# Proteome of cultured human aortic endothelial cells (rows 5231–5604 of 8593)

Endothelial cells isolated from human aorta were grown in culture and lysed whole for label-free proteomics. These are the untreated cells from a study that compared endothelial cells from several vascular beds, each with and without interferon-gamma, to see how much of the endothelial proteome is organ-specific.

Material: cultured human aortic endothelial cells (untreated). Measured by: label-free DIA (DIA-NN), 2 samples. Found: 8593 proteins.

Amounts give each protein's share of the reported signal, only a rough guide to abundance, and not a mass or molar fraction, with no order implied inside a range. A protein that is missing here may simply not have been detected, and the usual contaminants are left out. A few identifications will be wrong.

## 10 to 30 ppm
ACSF2
ADAMTS18
ADAMTSL1
ANAPC16
ANAPC4
ANKRD52
ANLN
AP5M1
AP5Z1
ARL15
ATG9A
B4GALT5
BCL7A
BCL9L
BMPER
BOLA1
BPTF
CAMSAP1
CBX2
CCDC88A
CCL14
CEP85
CLK3
COX15
COX16
CRADD
CSNK1G1
CYLD
CYSTM1
DAAM1
DERL2
DHRS7B
DHRSX
DHX33
DPYD
DUS2
ESM1
FAM120C
FAM177A1
FAM234A
FBH1
FRY
FSAF1
GCC2
GDAP2
GEMIN6
GIPC2
GNPAT
GPATCH8
HIF1AN
HMGN1
HTATIP2
HTRA3
IFITM3
INPP4A
INSR
INTS6L/INTS6
ISCA2
ITPK1
KXD1
LPIN1
MAP4K2
MBNL2
MED14
MED20
MEGF8
MFN1
MLF2
MLH1
MNAT1
MOSPD2
MRPL32
MTM1
MZT1
NABP2
NFXL1
NHSL1
NOA1
NUB1
ORC3
PCF11
PFKFB3
PHLDA2
PHRF1
PRKCD
PUS10
RAB2B
RASSF2
RIMOC1
ROBO1
RPP21
RPS6KA5
SAMD9
SESN2
SIRPB1/SIRPA
SLC12A7
SLC30A9
SLC7A11
SLC7A6
SMURF2
SNX7
STK17A
SUFU
TAF10
TAOK1
TBPL1
TDG
TDRKH
TENM3
TIMM29
TMEM209
TMEM231
TMEM237
TMEM259
TMEM63A
TMEM9
TNFRSF10C
TNRC6B
TOX2
TRIM24
TRIM32
TRIM65
TSPYL1
TTI2
UNG
USP40
UXT
VRK2
WAPL
WDR45
WDR81
WDTC1
ZFP36L1

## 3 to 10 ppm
ADAMTS7
ADGRG1
AFF4
AIF1L
ALG3
ANGPTL2
ANTXR2
ARAF
ARFIP2
ARK2N
ARLN
ATAT1
ATF6
ATF7
ATPAF1
BBX
BMP6
BOK
BORCS8
C2CD5
CBR4
CCDC43
CCNH
CD68
CDC42EP3
CDK12
CDK19
CENPB
CEP131
CEP55
CHD7
CHD8
CIC
CIP2A
CKS2
CLIC2
CLN3
CNNM3
COL6A1
COQ6
CORO2B
CREBBP
CRIP1
CTSS
CUX1
CYTH2
DCAF5
DENND11
DIAPH3
DNAJC16
DNTTIP1
DOCK5
DPY19L3
DTNB/DTNA
DTX3L
DYNLL2
ECSIT
EDN1
EED
EFNB2
EFR3A
EIF4EBP2
ELOA
ELP4
EPB41L5
ESF1
FAM174B
FAM20B
FASTKD2
FBXO3
FCHSD2
GALNT10
GIMAP6
GINS3
GINS4
GJA4
GNE
GPCPD1
GTF2H4
HAUS6
HDAC6
HEXIM1
HIRA
ID1
IFI44L
INIP
INTS15
IPO13
IRAK1
IRF2BP1
ITPR1
JAG1
KAT7
KCMF1
KCNAB2
KIF11
KIF23
KIF2C
KLHL25
KLHL5
KNL1
KRIT1
KTI12
LDAF1
LPCAT3
LZTR1
MAP1A
MAP3K20
MAP3K7
MAPK7
MAPKAPK2
MARK3
MB21D2
MBD1
MCCC1
MCUB
MECOM
MED11
MEN1
MICALL2
MMADHC
MORF4L2
MPHOSPH8
MRPS14
MSANTD2
MSRB2
MTHFR
MTIF3
MTRR
MTSS1
MYO1G/MYO1D
NAA38
NAALAD2
NAT1
NCOR1
NEDD1
NEK6
NT5C
NT5C3B
OSBPL11
OSBPL5
OTUD7B
PARP9
PCBP4
PCMTD1
PCTP
PEAK1
PEX3
PHKG2
PIK3C2B
PIKFYVE
PITPNM2
PLAT
PLCB1
PLEKHF1
POLB
POLD3
POLR1H
POMGNT1
POMK
PROSER2
PTPN2
RAB24
RBM41
RCOR1
REEP3
RIF1
RIOK1
RIOK3
RLIG1
RNF121
RNF123
RNF138
RNF166
RPAP1
RREB1
RWDD1
SBF1
SDE2
SDSL
SFXN2
SIL1
SIRT6
SLC25A19
SLC25A32
SLC37A4
SLC39A14
SLC4A7
SPDL1
SPEN
SPIN1
STK11
STXBP5
SURF1
SYVN1
SZRD1
TAB2
TAF7
TATDN3
TBCK
TEX30
THADA
THUMPD3
TIMM21
TIMP2
TM6SF1
TMEM126B
TMEM160
TMEM87B
TRAFD1
TRAPPC2/TRAPPC2B
TRAPPC9
TRMT6
TRMU
TSPAN13
TUT7
UBE2C
UBE2F
UBE2J1
UQCC1
USP11
USP16
USP28
VPS50
WAC
WDFY3
WDR13
WWP2
YIPF6
ZBTB8OS
ZC3H13
ZDHHC21
ZDHHC3
ZEB1
ZFAND6
ZFP36L2
ZMIZ1
ZNF330
ZNF609
ZNF830
ZNFX1